== Proteome of an isoprenol-catabolism-deleted Pseudomonas putida KT2440 strain grown on glucose (1 to 387 of 1937) ==

This strain of Pseudomonas putida KT2440 carries deletions of PP_2675 and PP_2676, removing its native isoprenol degradation pathway so that the biofuel isoprenol can accumulate when produced. It served as the starting strain from which acetate-tolerant isolates were later selected. Cells were grown in M9 minimal medium with glucose as the sole carbon source and harvested in exponential phase for label-free whole-cell proteomics.

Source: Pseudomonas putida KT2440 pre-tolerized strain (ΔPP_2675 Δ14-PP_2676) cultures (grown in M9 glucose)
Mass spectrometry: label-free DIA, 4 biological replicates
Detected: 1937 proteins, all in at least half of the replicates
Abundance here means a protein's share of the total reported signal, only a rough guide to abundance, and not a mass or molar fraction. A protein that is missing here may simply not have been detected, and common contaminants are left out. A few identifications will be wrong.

tufB (Elongation factor Tu-B): 30000 ppm; groEL (Chaperonin GroEL): 14000 ppm; fusA (Elongation factor G 1): 12000 ppm; rpoC (DNA-directed RNA polymerase subunit beta'): 9800 ppm; rpoB (DNA-directed RNA polymerase subunit beta): 9100 ppm; dnaK (Chaperone protein DnaK): 8500 ppm; rpsA (30S ribosomal protein S1): 8100 ppm; PP_4012 (Isocitrate dehydrogenase, NADP-dependent, monomeric-type): 8000 ppm; atpA (ATP synthase subunit alpha): 7600 ppm; atpD (ATP synthase subunit beta): 7400 ppm; aceE (Pyruvate dehydrogenase E1 component): 7400 ppm; PP_1084 (Antioxidant, AhpC/Tsa family): 7100 ppm; acnB (Aconitate hydratase B): 6200 ppm; rplA (Large ribosomal subunit protein uL1): 5900 ppm; tsf (Elongation factor Ts): 5900 ppm.
maeB (Malic enzyme): 5900 ppm; rplB (Large ribosomal subunit protein uL2): 5800 ppm; rplE (Large ribosomal subunit protein uL5): 5500 ppm; sucC (Succinate--CoA ligase [ADP-forming] subunit beta): 5500 ppm; proC-1 (Pyrroline-5-carboxylate reductase): 5300 ppm; rplC (Large ribosomal subunit protein uL3): 5200 ppm; rpsD (Small ribosomal subunit protein uS4): 5000 ppm; metK (S-adenosylmethionine synthase): 4800 ppm; htpG (Chaperone protein HtpG): 4600 ppm; pnp (Polyribonucleotide nucleotidyltransferase): 4500 ppm; oadA (Oxaloacetate decarboxylase, alpha subunit): 4500 ppm; rpsH (Small ribosomal subunit protein uS8): 4500 ppm; carB (Carbamoyl phosphate synthase large chain): 4300 ppm; tig (Trigger factor): 4300 ppm; PP_3784 (Conserved domain protein): 4300 ppm.
rpsG (Small ribosomal subunit protein uS7): 4300 ppm; oprF (Outer membrane protein OprF): 4200 ppm; rpsB (Small ribosomal subunit protein uS2): 4200 ppm; gltB (Glutamate synthase, large subunit): 4200 ppm; rplI (Large ribosomal subunit protein bL9): 4100 ppm; purL (Phosphoribosylformylglycinamidine synthase): 4100 ppm; rplJ (Large ribosomal subunit protein uL10): 3900 ppm; ilvC (Ketol-acid reductoisomerase (NADP(+))): 3800 ppm; sucD (Succinyl-CoA ligase): 3800 ppm; arcA (Arginine deiminase): 3800 ppm; rpsJ (Small ribosomal subunit protein uS10): 3800 ppm; rpoA (DNA-directed RNA polymerase subunit alpha): 3600 ppm; ppsA (Phosphoenolpyruvate synthase): 3600 ppm; rpsC (Small ribosomal subunit protein uS3): 3500 ppm; eda (2-dehydro-3-deoxyphosphogluconate aldolase/4-hydroxy-2-oxoglutarate aldolase): 3500 ppm.
lpdG (Dihydrolipoyl dehydrogenase): 3400 ppm; pgl (6-phosphogluconolactonase): 3400 ppm; rne (Ribonuclease E): 3400 ppm; PP_1786 (Glycosyl transferase, putative): 3300 ppm; rplY (Large ribosomal subunit protein bL25): 3300 ppm; argG (Argininosuccinate synthase): 3200 ppm; glnA (Glutamine synthetase): 3200 ppm; kgdB (Dihydrolipoyllysine-residue succinyltransferase component of 2-oxoglutarate dehydrogenase complex): 3200 ppm; rplP (Large ribosomal subunit protein uL16): 3200 ppm; kgdA (2-oxoglutarate dehydrogenase, E1 component): 3100 ppm; clpB (Chaperone protein ClpB): 3100 ppm; PP_3775 (Sarcosine oxidase, putative): 3100 ppm; rpsE (Small ribosomal subunit protein uS5): 3100 ppm; aceF (Acetyltransferase component of pyruvate dehydrogenase complex): 3100 ppm; gap-2 (Glyceraldehyde-3-phosphate dehydrogenase): 3000 ppm.
glyA2 (Serine hydroxymethyltransferase 2): 3000 ppm; valS (Valine--tRNA ligase): 2900 ppm; tolC (Agglutination protein): 2800 ppm; PP_3777 (Methyltransferase domain-containing protein): 2800 ppm; infB (Translation initiation factor IF-2): 2800 ppm; rplK (Large ribosomal subunit protein uL11): 2800 ppm; rpsI (Small ribosomal subunit protein uS9): 2800 ppm; rpsF (Small ribosomal subunit protein bS6): 2700 ppm; accC-2 (Acetyl-CoA carboxylase, biotin carboxylase): 2700 ppm; rplS (Large ribosomal subunit protein bL19): 2700 ppm; aspS (Aspartate--tRNA(Asp/Asn) ligase): 2700 ppm; gap-1 (Glyceraldehyde-3-phosphate dehydrogenase): 2700 ppm; rplD (Large ribosomal subunit protein uL4): 2700 ppm; nrdA (Ribonucleoside-diphosphate reductase): 2700 ppm; oprI (Outer membrane lipoprotein OprI): 2600 ppm.
tyrB-1 (Aromatic-amino-acid aminotransferase): 2600 ppm; rplO (Large ribosomal subunit protein uL15): 2600 ppm; edd (6-phosphogluconate dehydratase): 2600 ppm; rplM (Large ribosomal subunit protein uL13): 2600 ppm; pal (Peptidoglycan-associated lipoprotein): 2500 ppm; rplU (Large ribosomal subunit protein bL21): 2500 ppm; leuS (Leucine--tRNA ligase): 2500 ppm; nusA (Transcription termination/antitermination protein NusA): 2500 ppm; rpsK (Small ribosomal subunit protein uS11): 2500 ppm; serA (D-3-phosphoglycerate dehydrogenase): 2500 ppm; rplL (Large ribosomal subunit protein bL12): 2400 ppm; PP_1015 (Sugar ABC transporter, periplasmic sugar-binding protein): 2400 ppm; PP_0913 (Imelysin-like domain-containing protein): 2400 ppm; PP_0397 (Protein kinase): 2400 ppm; PP_3781 (Oxygen-independent Coproporphyrinogen III oxidase family protein): 2400 ppm.
zwf-1 (Glucose-6-phosphate 1-dehydrogenase): 2300 ppm; pykA (Pyruvate kinase): 2300 ppm; guaA (GMP synthase [glutamine-hydrolyzing]): 2300 ppm; rhlE (ATP-dependent RNA helicase RhlE): 2300 ppm; cysI (Sulphite reductase hemoprotein, beta subunit): 2200 ppm; rplF (Large ribosomal subunit protein uL6): 2200 ppm; PP_4473 (Aspartate kinase): 2200 ppm; PP_4202 (Electron transfer flavoprotein, beta subunit): 2200 ppm; alaS (Alanine--tRNA ligase): 2100 ppm; lysS (Lysine--tRNA ligase): 2100 ppm; cysNC (Sulfate adenylyltransferase subunit 1): 2100 ppm; trpB (Tryptophan synthase beta chain): 2100 ppm; katG (Catalase-peroxidase): 2100 ppm; rho (Transcription termination factor Rho): 2100 ppm; PP_3783 (Syringomycin biosynthesis enzyme 2): 2100 ppm.
gltA (Citrate synthase): 2100 ppm; groES (Co-chaperonin GroES): 2000 ppm; atpF (ATP synthase subunit b): 2000 ppm; lon-2 (Lon protease): 2000 ppm; PP_3839 (Alcohol dehydrogenase, zinc-containing): 2000 ppm; hupB (DNA-binding protein HU-beta): 2000 ppm; rplN (Large ribosomal subunit protein uL14): 2000 ppm; sdhA (Succinate dehydrogenase flavoprotein subunit): 2000 ppm; PP_4201 (Electron transfer flavoprotein, alpha subunit): 2000 ppm; ilvD (Dihydroxy-acid dehydratase): 1900 ppm; ahpC (Alkyl hydroperoxide reductase, C subunit): 1900 ppm; rplX (Large ribosomal subunit protein uL24): 1900 ppm; potF-2 (Putrescine ABC transporter, periplasmic putrescine-binding protein): 1900 ppm; eno (Enolase): 1900 ppm; PP_2080 (NAD-specific glutamate dehydrogenase): 1900 ppm.
PP_4448 (Helicase HerA central domain-containing protein): 1900 ppm; rpsU (Small ribosomal subunit protein bS21): 1900 ppm; arcB (Ornithine carbamoyltransferase, catabolic): 1900 ppm; fliC (Flagellin): 1900 ppm; ilvE (Branched-chain-amino-acid aminotransferase): 1900 ppm; PP_5044 (GTP-binding protein TypA/BipA): 1900 ppm; rpsS (Small ribosomal subunit protein uS19): 1900 ppm; pepA (Probable cytosol aminopeptidase): 1800 ppm; leuA (2-isopropylmalate synthase): 1800 ppm; ftsZ (Cell division protein FtsZ): 1800 ppm; metG (Methionine--tRNA ligase): 1800 ppm; secA (Protein translocase subunit SecA): 1800 ppm; ileS (Isoleucine--tRNA ligase): 1800 ppm; accC-1 (Acetyl-CoA carboxylase, biotin carboxylase): 1800 ppm; rplV (Large ribosomal subunit protein uL22): 1800 ppm.
clpX (ATP-dependent Clp protease ATP-binding subunit ClpX): 1700 ppm; ndk (Nucleoside diphosphate kinase): 1700 ppm; thiC (Phosphomethylpyrimidine synthase): 1700 ppm; gmd (GDP-mannose 4,6-dehydratase): 1700 ppm; purB (Adenylosuccinate lyase): 1700 ppm; sodB (Superoxide dismutase [Fe]): 1700 ppm; atpG (ATP synthase gamma chain): 1700 ppm; pyrG (CTP synthase): 1600 ppm; gyrA (DNA gyrase subunit A): 1600 ppm; PP_0897 (Fumarate hydratase, class I): 1600 ppm; rplT (Large ribosomal subunit protein bL20): 1600 ppm; purH (Bifunctional purine biosynthesis protein PurH): 1600 ppm; fda (Fructose-1,6-bisphosphate aldolase): 1600 ppm; proS (Proline--tRNA ligase): 1600 ppm; fpr (Ferredoxin--NADP reductase): 1600 ppm.
prc (Tail-specific protease prc): 1600 ppm; purA (Adenylosuccinate synthetase): 1600 ppm; PP_1366 (Transcriptional regulator MvaT, P16 subunit): 1600 ppm; ppiB (Peptidyl-prolyl cis-trans isomerase): 1600 ppm; adk (Adenylate kinase): 1600 ppm; acpP (Acyl carrier protein): 1600 ppm; deaD (ATP-dependent RNA helicase DeaD): 1600 ppm; rpsP (Small ribosomal subunit protein bS16): 1600 ppm; nuoG (NADH-quinone oxidoreductase subunit G): 1600 ppm; rpsQ (Small ribosomal subunit protein uS17): 1500 ppm; PP_1791 (Aldolase/synthase, putative): 1500 ppm; pepN (Aminopeptidase N): 1500 ppm; glyS (Glycine--tRNA ligase beta subunit): 1500 ppm; guaB (Inosine-5'-monophosphate dehydrogenase): 1500 ppm; infC (Translation initiation factor IF-3): 1500 ppm.
prlC (Oligopeptidase A): 1500 ppm; thrC (Threonine synthase): 1500 ppm; rpsM (Small ribosomal subunit protein uS13): 1500 ppm; rplW (Large ribosomal subunit protein uL23): 1500 ppm; PP_2648 (Universal stress protein family): 1500 ppm; PP_0674 (ABC transporter, ATP-binding protein): 1500 ppm; pheT (Phenylalanine--tRNA ligase beta subunit): 1400 ppm; iscS (Cysteine desulfurase IscS): 1400 ppm; ilvB (Acetolactate synthase): 1400 ppm; murA (UDP-N-acetylglucosamine 1-carboxyvinyltransferase): 1400 ppm; gltD (Glutamate synthase, small subunit): 1400 ppm; PP_0545 (Aldehyde dehydrogenase family protein): 1400 ppm; kguD (2-ketogluconate 6-phosphate reductase): 1400 ppm; gyrB (DNA gyrase subunit B): 1400 ppm; icd (Isocitrate dehydrogenase): 1400 ppm.
nuoC (NADH-quinone oxidoreductase subunit C/D): 1400 ppm; PP_0766 (DUF1329 domain-containing protein): 1400 ppm; PP_3662 (Decarboxylase family protein): 1400 ppm; rpmA (Large ribosomal subunit protein bL27): 1400 ppm; PP_0985 (Cold-shock domain family protein): 1400 ppm; pgi2 (Glucose-6-phosphate isomerase 2): 1300 ppm; PP_3785 (Uncharacterized protein): 1300 ppm; tyrB-2 (Aromatic-amino-acid aminotransferase): 1300 ppm; PP_3691 (DNA helicase-related protein): 1300 ppm; tufA (Elongation factor Tu-A): 1300 ppm; ftsH (ATP-dependent zinc metalloprotease FtsH): 1300 ppm; rpoD (RNA polymerase sigma factor RpoD): 1300 ppm; oprE (Porin E): 1300 ppm; PP_3443 (Glyceraldehyde-3-phosphate dehydrogenase, putative): 1300 ppm; efp (Elongation factor P): 1300 ppm.
PP_0680 (ATP-dependent protease, putative): 1300 ppm; rpsL (Small ribosomal subunit protein uS12): 1300 ppm; rpmC (Large ribosomal subunit protein uL29): 1300 ppm; davD (Glutarate-semialdehyde dehydrogenase): 1300 ppm; tktA (Transketolase): 1300 ppm; clpA (ATP-dependent Clp protease, ATP-binding subunit ClpA): 1300 ppm; tpx (Probable thiol peroxidase): 1300 ppm; PP_1018 (Sugar ABC transporter, ATP-binding subunit): 1300 ppm; ftsA (Cell division protein ftsA): 1300 ppm; argH (Argininosuccinate lyase): 1300 ppm; pgk (Phosphoglycerate kinase): 1300 ppm; hupN (DNA-binding protein HU, form N): 1300 ppm; gpmI (2,3-bisphosphoglycerate-independent phosphoglycerate mutase): 1300 ppm; oprQ (Outer membrane protein OprE3): 1300 ppm; PP_2928 (Saccharopine dehydrogenase): 1300 ppm.
PP_1099 (Cold-shock domain family protein): 1300 ppm; rpmB (Large ribosomal subunit protein bL28): 1300 ppm; secD (Protein translocase subunit SecD): 1200 ppm; fabB (3-oxoacyl-(Acyl-carrier-protein) synthase I): 1200 ppm; argS (Arginine--tRNA ligase): 1200 ppm; rplR (Large ribosomal subunit protein uL18): 1200 ppm; oprD (Porin D): 1200 ppm; dnaN (Beta sliding clamp): 1200 ppm; purM (Phosphoribosylformylglycinamidine cyclo-ligase): 1200 ppm; PP_1780 (Mannosyltransferase, putative): 1200 ppm; dapD (2,3,4,5-tetrahydropyridine-2,6-dicarboxylate N-succinyltransferase): 1200 ppm; leuB (3-isopropylmalate dehydrogenase): 1200 ppm; hslU (ATP-dependent protease ATPase subunit HslU): 1200 ppm; suhB (Extragenic suppressor protein SuhB): 1100 ppm; prs (Ribose-phosphate pyrophosphokinase): 1100 ppm.
PP_1238 (Lipoprotein, putative): 1100 ppm; cynT (Carbonic anhydrase): 1100 ppm; PP_1210 (DNA-binding stress protein, putative): 1100 ppm; mreB (Rod shape-determining protein MreB): 1100 ppm; davT (5-aminovalerate aminotransferase DavT): 1100 ppm; PP_1478 (Xenobiotic reductase, putative): 1100 ppm; metF (Methylenetetrahydrofolate reductase): 1100 ppm; rpsN (Small ribosomal subunit protein uS14): 1100 ppm; vacB (Ribonuclease R): 1100 ppm; hisD (Histidinol dehydrogenase): 1100 ppm; PP_0258 (LysM domain protein): 1100 ppm; rapA (RNA polymerase-associated protein RapA): 1100 ppm; rplQ (Large ribosomal subunit protein bL17): 1100 ppm; fabV (Enoyl-[acyl-carrier-protein] reductase [NADH]): 1100 ppm; hom (Homoserine dehydrogenase): 1100 ppm.
serS (Serine--tRNA ligase): 1100 ppm; mqo1 (Probable malate:quinone oxidoreductase 1): 1100 ppm; dacA (D-alanyl-D-alanine carboxypeptidase): 1100 ppm; PP_1325 (Lipoprotein, putative): 1100 ppm; tolB (Tol-Pal system protein TolB): 1100 ppm; ribH (6,7-dimethyl-8-ribityllumazine synthase): 1000 ppm; dapB (4-hydroxy-tetrahydrodipicolinate reductase): 1000 ppm; frr (Ribosome-recycling factor): 1000 ppm; asd (Aspartate-semialdehyde dehydrogenase): 1000 ppm; topA (DNA topoisomerase 1): 1000 ppm; gltX (Glutamate--tRNA ligase): 1000 ppm; PP_5395 (N(4)-bis(aminopropyl)spermidine synthase C-terminal domain-containing protein): 1000 ppm; rpsT (Small ribosomal subunit protein bS20): 1000 ppm; ppk (Polyphosphate kinase): 1000 ppm; thrS (Threonine--tRNA ligase): 1000 ppm.
purF (Amidophosphoribosyltransferase): 1000 ppm; cspA-2 (Cold shock protein CspA): 1000 ppm; argD (Acetylornithine aminotransferase): 990 ppm; PP_0763 (Medium-chain-fatty-acid CoA ligase): 990 ppm; cyoA (Cytochrome o ubiquinol oxidase, subunit II): 990 ppm; PP_5303 (Endoribonuclease): 980 ppm; leuC (3-isopropylmalate dehydratase large subunit): 980 ppm; aroF-1 (Phospho-2-dehydro-3-deoxyheptonate aldolase): 970 ppm; ttgB (Probable efflux pump membrane transporter TtgB): 970 ppm; PP_3786 (Aminotransferase): 970 ppm; PP_1770 (3-phosphoshikimate 1-carboxyvinyltransferase): 960 ppm; carA (Carbamoyl phosphate synthase small chain): 960 ppm; PP_3578 (Phosphoglucomutase, alpha-D-glucose phosphate-specific): 950 ppm; PP_3383 (Gluconate dehydrogenase, putative): 950 ppm; sdhB (Succinate dehydrogenase, iron-sulfur protein): 950 ppm.
cysK (Cysteine synthase): 940 ppm; bamB (Outer membrane protein assembly factor BamB): 940 ppm; bamA (Outer membrane protein assembly factor BamA): 940 ppm; oprB-1 (Porin B): 920 ppm; PP_5007 (Polyhydroxyalkanoate granule-associated protein GA2): 910 ppm; minD (Site-determining protein): 910 ppm; purC (Phosphoribosylaminoimidazole-succinocarboxamide synthase): 910 ppm; gdhA (Glutamate dehydrogenase): 900 ppm; mqo2 (Probable malate:quinone oxidoreductase 2): 900 ppm; lptE (LPS-assembly lipoprotein LptE): 900 ppm; trpA (Tryptophan synthase alpha chain): 890 ppm; rpsR (Small ribosomal subunit protein bS18): 890 ppm; PP_3106 (Uncharacterized protein): 890 ppm; trx-2 (Thioredoxin): 880 ppm; glnS (Glutamine--tRNA ligase): 880 ppm.
hpf (Ribosome hibernation promoting factor): 870 ppm; rmlB (dTDP-glucose 4,6-dehydratase): 860 ppm; glcB (Malate synthase G): 850 ppm; PP_1661 (Dehydrogenase subunit, putative): 850 ppm; trpE (Anthranilate synthase, component I): 850 ppm; murE (UDP-N-acetylmuramoyl-L-alanyl-D-glutamate--2,6-diaminopimelate ligase): 850 ppm; rdgC (Recombination-associated protein RdgC): 840 ppm; argC1 (N-acetyl-gamma-glutamyl-phosphate reductase 1): 840 ppm; PP_2006 (Protein OrfX2/OrfX3/P47 domain-containing protein): 830 ppm; PP_2304 (Peptidylprolyl isomerase): 830 ppm; dapA (4-hydroxy-tetrahydrodipicolinate synthase): 830 ppm; lpxC (UDP-3-O-acyl-N-acetylglucosamine deacetylase): 810 ppm; hflK (HflK protein): 810 ppm; ppa (Inorganic pyrophosphatase): 800 ppm; ptsP (Phosphoenolpyruvate-protein phosphotransferase PtsP): 800 ppm.
glmU (Bifunctional protein GlmU): 800 ppm; pmbA (PmbA protein): 800 ppm; trpS (Tryptophan--tRNA ligase): 800 ppm; PP_4684 (Aminoglycoside phosphotransferase domain-containing protein): 790 ppm; PP_0570 (Extracellular protein, putative): 790 ppm; purT (Formate-dependent phosphoribosylglycinamide formyltransferase): 790 ppm; grpE (Protein GrpE): 790 ppm; fklB-2 (Peptidyl-prolyl cis-trans isomerase): 790 ppm; secY (Protein translocase subunit SecY): 790 ppm; braC (Branched-chain amino acid ABC transporter, periplasmic amino acid-binding protein): 790 ppm; leuD (3-isopropylmalate dehydratase small subunit): 780 ppm; hisA (1-(5-phosphoribosyl)-5-[(5-phosphoribosylamino)methylideneamino] imidazole-4-carboxamide isomerase): 780 ppm; amn (AMP nucleosidase): 780 ppm; pyrC (Dihydroorotase): 780 ppm; PP_3787 (Beta-ketoacyl-[acyl-carrier-protein] synthase III N-terminal domain-containing protein): 780 ppm.
upp (Uracil phosphoribosyltransferase): 780 ppm; PP_1776 (Mannose-6-phosphate isomerase/mannose-1-phosphate guanylyltransferase): 780 ppm; PP_1014 (Aldose-ketose isomerase): 770 ppm; acsA1 (Acetyl-coenzyme A synthetase 1): 770 ppm; PP_5234 (Nitrogen regulatory protein P-II): 770 ppm; ansB (Glutaminase-asparaginase): 770 ppm; relA (GTP pyrophosphokinase): 760 ppm; hflC (Protein HflC): 750 ppm; PP_3761 (Sensor histidine kinase/response regulator): 750 ppm; rmlA (Glucose-1-phosphate thymidylyltransferase): 750 ppm; argB (Acetylglutamate kinase): 750 ppm; purD (Phosphoribosylamine--glycine ligase): 750 ppm; gatA (Glutamyl-tRNA(Gln) amidotransferase subunit A): 740 ppm; cysS (Cysteine--tRNA ligase): 740 ppm; PP_1157 (Acetolactate synthase, catabolic, putative): 740 ppm.
lon-1 (Lon protease): 740 ppm; fabG (3-oxoacyl-(Acyl-carrier-protein) reductase): 740 ppm; fleQ (Transcriptional regulator FleQ): 730 ppm; PP_3379 (Epimerase KguE, putative): 730 ppm; coaD (Phosphopantetheine adenylyltransferase): 730 ppm; gnuK (Gluconokinase): 730 ppm; surA (Chaperone SurA): 730 ppm; accD (Acetyl-coenzyme A carboxylase carboxyl transferase subunit beta): 730 ppm; metH (5-methyltetrahydrofolate--homocysteine methyltransferase): 730 ppm; galU (UTP--glucose-1-phosphate uridylyltransferase): 720 ppm; PP_3382 (Gluconate dehydrogenase cytochrome c subunit, putative): 720 ppm; cysD (Sulfate adenylyltransferase subunit 2): 720 ppm; PP_1246 (Conserved domain protein): 720 ppm; PP_0227 (Cysteine ABC transporter, periplasmic cysteine-binding protein, putative): 710 ppm; putA (Bifunctional protein PutA): 710 ppm.
PP_4834 (SPFH domain/Band 7 family protein): 700 ppm; mcpQ (Methyl-accepting chemotaxis protein McpQ): 700 ppm; ispG (4-hydroxy-3-methylbut-2-en-1-yl diphosphate synthase (flavodoxin)): 700 ppm; hisC (Histidinol-phosphate aminotransferase): 700 ppm; accA (Acetyl-coenzyme A carboxylase carboxyl transferase subunit alpha): 700 ppm; tal (Transaldolase): 700 ppm; PP_1071 (Amino acid ABC transporter, periplasmic amino acid-binding protein): 690 ppm; tyrS (Tyrosine--tRNA ligase): 690 ppm; accB (Acetyl-CoA carboxylase, biotin carboxyl carrier protein): 690 ppm; PP_4203 (Electron transfer flavoprotein-ubiquinone oxidoreductase, putative): 680 ppm; mfd (Transcription-repair-coupling factor): 680 ppm; serB (Phosphoserine phosphatase): 680 ppm; hisG (ATP phosphoribosyltransferase): 680 ppm; aroB (3-dehydroquinate synthase): 680 ppm; PP_3089 (Type VI secretion system effector, Hcp1 family): 670 ppm.
recA (Protein RecA): 670 ppm; ompH (Outer membrane protein OmpH): 670 ppm; aspA (Aspartate ammonia-lyase): 660 ppm; hisS (Histidine--tRNA ligase): 660 ppm; acnA (Aconitate hydratase): 660 ppm; PP_4944 (Carbamoyltransferase, NodU family): 660 ppm; trxB (Thioredoxin reductase): 660 ppm; PP_0154 (Acetyl-CoA hydrolase/transferase family protein): 660 ppm; gatB (Aspartyl/glutamyl-tRNA(Asn/Gln) amidotransferase subunit B): 650 ppm; rpmF (Large ribosomal subunit protein bL32): 650 ppm; polA (DNA polymerase I): 650 ppm; ilvN (Acetolactate synthase, small subunit): 640 ppm; secB (Protein-export protein SecB): 640 ppm; serC (Phosphoserine aminotransferase): 640 ppm; gcvP1 (Glycine dehydrogenase (decarboxylating) 1): 630 ppm.
qor-1 (Quinone oxidoreductase): 630 ppm; nrdB (Ribonucleoside-diphosphate reductase subunit beta): 630 ppm; opgG (Glucans biosynthesis protein G): 630 ppm; rpoS (RNA polymerase sigma factor RpoS): 630 ppm; PP_0817 (Aminotransferase, class I): 630 ppm; hscA (Chaperone protein HscA homolog): 630 ppm; cobW (Cobalamin biosynthesis protein CobW): 620 ppm; PP_0287 (AsmA domain-containing protein): 620 ppm; aapJ (General amino acid ABC transporter, periplasmic binding protein): 610 ppm; pyrB (Aspartate carbamoyltransferase catalytic subunit): 610 ppm; nuoF (NADH dehydrogenase I, F subunit): 610 ppm; nusG (Transcription termination/antitermination protein NusG): 610 ppm.

Besides the translation machinery and chaperones, central carbon enzymes are prominent, including the Entner-Doudoroff aldolase Eda and 6-phosphogluconolactonase, reflecting the Entner-Doudoroff route that P. putida uses to break down glucose. Malic enzyme, oxaloacetate decarboxylase and phosphoenolpyruvate synthase also rank high.